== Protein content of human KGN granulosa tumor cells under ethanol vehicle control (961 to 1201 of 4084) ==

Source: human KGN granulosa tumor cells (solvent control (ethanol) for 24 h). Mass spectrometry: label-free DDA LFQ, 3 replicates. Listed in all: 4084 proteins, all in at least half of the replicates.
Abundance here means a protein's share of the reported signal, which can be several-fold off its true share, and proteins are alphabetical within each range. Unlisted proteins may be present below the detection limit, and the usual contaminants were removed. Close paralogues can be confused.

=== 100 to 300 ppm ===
- ATP-binding cassette sub-family D member 3 (ABCD3)
- ATP-binding cassette sub-family F member 2 (ABCF2)
- Acetyl-CoA carboxylase 1 (ACACA)
- Golgi resident protein GCP60 (ACBD3)
- Apoptotic chromatin condensation inducer in the nucleus (ACIN1)
- Acyl-coenzyme A thioesterase 1 (ACOT1/ACOT2)
- Acyl-coenzyme A thioesterase 9, mitochondrial (ACOT9)
- Fatty acid CoA ligase Acsl3 (ACSL3)
- Alkyldihydroxyacetonephosphate synthase, peroxisomal (AGPS)
- Aminoacyl tRNA synthase complex-interacting multifunctional protein 1 (AIMP1)
- AH receptor-interacting protein (AIP)
- Adenylate kinase isoenzyme 1 (AK1)
- Adenylate kinase 2, mitochondrial (AK2)
- Adenylate kinase isoenzyme 5 (AK5)
- Aflatoxin B1 aldehyde reductase member 2 (AKR7A2)
- Methylmalonate-semialdehyde/malonate-semialdehyde dehydrogenase [acylating], mitochondrial (ALDH6A1)
- Ankyrin-3 (ANK3)
- Acidic leucine-rich nuclear phosphoprotein 32 family member B (ANP32B)
- AP-1 complex subunit gamma-1 (AP1G1)
- AP-1 complex subunit mu-1 (AP1M1)
- Acylamino-acid-releasing enzyme (APEH)
- Apoptosis inhibitor 5 (API5)
- ADP-ribosylation factor 6 (ARF6)
- Rho GTPase-activating protein 18 (ARHGAP18)
- Rho guanine nucleotide exchange factor 2 (ARHGEF2)
- ADP-ribosylation factor-like protein 3 (ARL3)
- PRA1 family protein 3 (ARL6IP5)
- ATPase family AAA domain-containing protein 3A (ATAD3A)
- Copper transport protein ATOX1 (ATOX1)
- Endoplasmic reticulum transmembrane helix translocase (ATP13A1)
- ATPase inhibitor, mitochondrial (ATP5IF1)
- ATP synthase F(0) complex subunit g, mitochondrial (ATP5MG)
- Bcl-2-associated transcription factor 1 (BCLAF1)
- Biliverdin reductase A (BLVRA)
- Basigin (BSG)
- Calcium-regulated heat-stable protein 1 (CARHSP1)
- Carbonyl reductase [NADPH] 3 (CBR3)
- CD151 antigen (CD151)
- Serine/threonine-protein kinase MRCK beta (CDC42BPB)
- Cofilin-2 (CFL2)
- Charged multivesicular body protein 4b (CHMP4B)
- Claudin-11 (CLDN11)
- CCR4-NOT transcription complex subunit 1 (CNOT1)
- Collagen alpha-1(V) chain (COL5A1)
- Coatomer subunit gamma-2 (COPG2)
- COP9 signalosome complex subunit 3 (COPS3)
- Coronin-1B (CORO1B)
- Cytochrome c oxidase subunit 5A, mitochondrial (COX5A)
- Copine-1 (CPNE1)
- Serine/threonine-protein phosphatase CPPED1 (CPPED1)
- Cleavage and polyadenylation specificity factor subunit 6 (CPSF6)
- Rootletin (CROCC)
- Casein kinase II subunit beta (CSNK2B)
- Cysteine and glycine-rich protein 2 (CSRP2)
- Protein CutA (CUTA)
- Nucleolar RNA helicase 2 (DDX21)
- Probable ATP-dependent RNA helicase DDX46 (DDX46)
- Protein DEK (DEK)
- Protein diaphanous homolog 1 (DIAPH1)
- H/ACA ribonucleoprotein complex subunit DKC1 (DKC1)
- Dihydrolipoyllysine-residue acetyltransferase component of pyruvate dehydrogenase complex, mitochondrial (DLAT)
- DnaJ homolog subfamily B member 11 (DNAJB11)
- DnaJ homolog subfamily C member 13 (DNAJC13)
- Dynamin-1-like protein (DNM1L)
- Cytoplasmic dynein 1 light intermediate chain 1 (DYNC1LI1)
- Cytoplasmic dynein 1 light intermediate chain 2 (DYNC1LI2)
- Eukaryotic translation initiation factor 3 subunit F (EIF3F)
- Eukaryotic translation initiation factor 3 subunit G (EIF3G)
- Eukaryotic translation initiation factor 3 subunit H (EIF3H)
- Eukaryotic translation initiation factor 3 subunit J (EIF3J)
- Eukaryotic translation initiation factor 4B (EIF4B)
- Eukaryotic translation initiation factor 4H (EIF4H)
- Elongin-C (ELOC)
- Mammalian ependymin-related protein 1 (EPDR1)
- Endoplasmic reticulum aminopeptidase 1 (ERAP1)
- Erlin-2 (ERLIN2)
- Eukaryotic peptide chain release factor subunit 1 (ETF1)
- Exocyst complex component 4 (EXOC4)
- FAS-associated factor 2 (FAF2)
- Fumarylacetoacetase (FAH)
- Phenylalanine--tRNA ligase alpha subunit (FARSA)
- Flap endonuclease 1 (FEN1)
- Peptidyl-prolyl cis-trans isomerase FKBP7 (FKBP7)
- RNA-binding protein FXR1 (FXR1)
- Polypeptide N-acetylgalactosaminyltransferase 2 (GALNT2)
- Lysosomal acid glucosylceramidase (GBA1)
- Guanylate-binding protein 4 (GBP4)
- Glutaredoxin-1 (GLRX)
- Guanine nucleotide-binding protein G(s) subunit alpha isoforms short (GNAS)
- Glucosamine-6-phosphate deaminase 1 (GNPDA1)
- Aspartate aminotransferase, cytoplasmic (GOT1)
- COP9 signalosome complex subunit 1 (GPS1)
- Probable glutathione peroxidase 8 (GPX8)
- Glyoxylate reductase/hydroxypyruvate reductase (GRHPR)
- Glutathione synthetase (GSS)
- Heme-binding protein 1 (HEBP1)
- E3 ubiquitin-protein ligase HECTD1 (HECTD1)
- Beta-hexosaminidase subunit alpha (HEXA)
- Very-long-chain 3-oxoacyl-CoA reductase (HSD17B12)
- Cation-independent mannose-6-phosphate receptor (IGF2R)
- Importin-9 (IPO9)
- Integrin alpha-11 (ITGA11)
- Integrin alpha-5 (ITGA5)
- Jupiter microtubule associated homolog 1 (JPT1)
- Kynurenine--oxoglutarate transaminase 3 (KYAT3)
- Laminin subunit beta-2 (LAMB2)
- La-related protein 1 (LARP1)
- Microtubule-associated protein RP/EB family member 2 (MAPRE2)
- Malignant T-cell-amplified sequence 1 (MCTS1/MCTS2)
- NAD-dependent malic enzyme, mitochondrial (ME2)
- Methionine aminopeptidase 1 (METAP1)
- Malectin (MLEC)
- Neprilysin (MME)
- Large ribosomal subunit protein uL13m (MRPL13)
- Mitochondrial carrier homolog 2 (MTCH2)
- Protein LYRIC (MTDH)
- Monofunctional C1-tetrahydrofolate synthase, mitochondrial (MTHFD1L)
- Myosin-14 (MYH14)
- Myosin light chain kinase, smooth muscle (MYLK)
- NEDD8-activating enzyme E1 regulatory subunit (NAE1)
- NADH dehydrogenase [ubiquinone] flavoprotein 1, mitochondrial (NDUFV1)
- Nexilin (NEXN)
- Glycylpeptide N-tetradecanoyltransferase 1 (NMT1)
- Nucleolar protein 58 (NOP58)
- Nuclear receptor-binding protein (NRBP1)
- Nardilysin (NRDC)
- NSFL1 cofactor p47 (NSFL1C)
- Nuclear ubiquitous casein and cyclin-dependent kinase substrate 1 (NUCKS1)
- Cleavage and polyadenylation specificity factor subunit 5 (NUDT21)
- ADP-sugar pyrophosphatase (NUDT5)
- Nuclear pore complex protein Nup155 (NUP155)
- Nuclear pore complex protein Nup205 (NUP205)
- Nuclear pore complex protein Nup98-Nup96 (NUP98)
- Optineurin (OPTN)
- Oxysterol-binding protein 1 (OSBP)
- Oxysterol-binding protein-related protein 1 (OSBPL1A)
- Serine/threonine-protein kinase OSR1 (OXSR1)
- Polyadenylate-binding protein 4 (PABPC4)
- 28 kDa heat- and acid-stable phosphoprotein (PDAP1)
- Programmed cell death protein 5 (PDCD5)
- Pyruvate dehydrogenase E1 component subunit alpha, somatic form, mitochondrial (PDHA1)
- Protein disulfide-isomerase A5 (PDIA5)
- Pyridoxal-dependent decarboxylase domain-containing protein 1 (PDXDC1)
- ATP-dependent 6-phosphofructokinase, muscle type (PFKM)
- 6-phosphogluconolactonase (PGLS)
- Phosphopentomutase (PGM2)
- Membrane-associated progesterone receptor component 2 (PGRMC2)
- Phosphatidylinositol-binding clathrin assembly protein (PICALM)
- Putative phospholipase B-like 2 (PLBD2)
- Protein phosphatase 1G (PPM1G)
- Phostensin (PPP1R18)
- Protein phosphatase 1 regulatory subunit 7 (PPP1R7)
- Serine/threonine-protein phosphatase 2A 55 kDa regulatory subunit B alpha isoform (PPP2R2A)
- Protein phosphatase 3 catalytic subunit alpha (PPP3CA)
- Lysosomal Pro-X carboxypeptidase (PRCP)
- Pre-mRNA-processing factor 40 homolog A (PRPF40A)
- Protein PRRC2C (PRRC2C)
- Proteasome subunit beta type-4 (PSMB4)
- Proteasome subunit beta type-5 (PSMB5)
- 26S proteasome non-ATPase regulatory subunit 14 (PSMD14)
- 26S proteasome non-ATPase regulatory subunit 5 (PSMD5)
- Paraspeckle component 1 (PSPC1)
- Serine/threonine-protein phosphatase 2A activator (PTPA)
- Tyrosine-protein phosphatase non-receptor type 1 (PTPN1)
- Poly(U)-binding-splicing factor PUF60 (PUF60)
- Ras-related protein Rab-9A (RAB9A)
- Ran GTPase-activating protein 1 (RANGAP1)
- Rap1 GTPase-GDP dissociation stimulator 1 (RAP1GDS1)
- RNA-binding protein 14 (RBM14)
- RNA-binding protein 3 (RBM3)
- RNA-binding protein 39 (RBM39)
- Protein RCC2 (RCC2)
- Oligoribonuclease, mitochondrial (REXO2)
- Rho-related GTP-binding protein RhoG (RHOG)
- Replication protein A 70 kDa DNA-binding subunit (RPA1)
- Large ribosomal subunit protein eL36 (RPL36)
- Ribosomal protein eL42-like (RPL36AL)
- Large ribosomal subunit protein eL38 (RPL38)
- Small ribosomal subunit protein uS19 (RPS15)
- Ribosomal L1 domain-containing protein 1 (RSL1D1)
- RNA transcription, translation and transport factor protein (RTRAF)
- SAP domain-containing ribonucleoprotein (SARNP)
- Sec1 family domain-containing protein 1 (SCFD1)
- Syntenin-1 (SDCBP)
- Succinate dehydrogenase [ubiquinone] iron-sulfur subunit, mitochondrial (SDHB)
- Protein transport protein Sec61 subunit alpha isoform 1 (SEC61A1/SEC61A2)
- Serpin B6 (SERPINB6)
- Adapter SH3BGRL (SH3BGRL)
- Endophilin-A2 (SH3GL1)
- Endophilin-B1 (SH3GLB1)
- Structural maintenance of chromosomes protein 1A (SMC1A)
- Structural maintenance of chromosomes flexible hinge domain-containing protein 1 (SMCHD1)
- Alpha-synuclein (SNCA)
- U1 small nuclear ribonucleoprotein A (SNRPA)
- Small nuclear ribonucleoprotein-associated protein N (SNRPN/SNRPB)
- Beta-2-syntrophin (SNTB2)
- NHP2-like protein 1 (SNU13)
- Sorting nexin-18 (SNX18)
- Sorting nexin-2 (SNX2)
- Sorting nexin-6 (SNX6)
- C-Jun-amino-terminal kinase-interacting protein 4 (SPAG9)
- Signal recognition particle subunit SRP68 (SRP68)
- Signal recognition particle subunit SRP72 (SRP72)
- Signal recognition particle 9 kDa protein (SRP9)
- Signal recognition particle receptor subunit alpha (SRPRA)
- Serrate RNA effector molecule homolog (SRRT)
- Serine/arginine-rich splicing factor 7 (SRSF7)
- Translocon-associated protein subunit alpha (SSR1)
- Stomatin-like protein 2, mitochondrial (STOML2)
- Succinate--CoA ligase [GDP-forming] subunit beta, mitochondrial (SUCLG2)
- Protein SGT1 homolog (SUGT1)
- Switch-associated protein 70 (SWAP70)
- Tapasin (TAPBP)
- TRPM8 channel-associated factor 1 (TCAF1)
- Transcription elongation regulator 1 (TCERG1)
- Very-long-chain enoyl-CoA reductase (TECR)
- Nucleolysin TIAR (TIAL1)
- Tight junction protein 1 (TJP1)
- Transmembrane emp24 domain-containing protein 7 (TMED7)
- Transportin-3 (TNPO3)
- Mitochondrial import receptor subunit TOM70 (TOMM70)
- TP53-binding protein 1 (TP53BP1)
- Quinone oxidoreductase PIG3 (TP53I3)
- Heat shock protein 75 kDa, mitochondrial (TRAP1)
- Tripartite motif-containing protein 16 (TRIM16)
- E3 ubiquitin/ISG15 ligase TRIM25 (TRIM25)
- Thyroid receptor-interacting protein 6 (TRIP6)
- Tubulin--tyrosine ligase-like protein 12 (TTLL12)
- Tubulin beta-2B chain (TUBB2B)
- Alpha-taxilin (TXLNA)
- Splicing factor U2AF 35 kDa subunit (U2AF1)
- Uveal autoantigen with coiled-coil domains and ankyrin repeats (UACA)
- SUMO-activating enzyme subunit 2 (UBA2)
- Ubiquitin-conjugating enzyme E2 L3 (UBE2L3/UBE2L5)
- Ubiquilin-1 (UBQLN1)
- E3 UFM1-protein ligase 1 (UFL1)
- Vesicle-associated membrane protein 3 (VAMP3)
- Intermembrane lipid transfer protein VPS13C (VPS13C)
- Xaa-Pro aminopeptidase 1 (XPNPEP1)
- Exportin-7 (XPO7)
- Zinc finger CCCH-type antiviral protein 1 (ZC3HAV1)